PP_1720 (Alcohol dehydrogenase, zinc-containing) in Pseudomonas putida

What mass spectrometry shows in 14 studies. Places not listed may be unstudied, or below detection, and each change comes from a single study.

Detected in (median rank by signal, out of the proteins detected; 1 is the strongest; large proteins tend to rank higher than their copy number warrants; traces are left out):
cultured cells  no. 690 of 2000 (14 studies, middle half 610 to 810)

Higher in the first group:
isoprenol vs no isoprenol [Pseudomonas putida KT2440 strain HGL0640 cultured in M9 glucose medium]: 1.5x (n=3)
0.2 mM NaF vs no NaF in crcB deletion [Pseudomonas putida KT2440 cells in early exponential growth]: 1.6x (n=3)

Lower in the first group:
48 h vs 8 h in deepwell plates [Pseudomonas putida KT2440 engineered strain 2595]: 2x (n=3)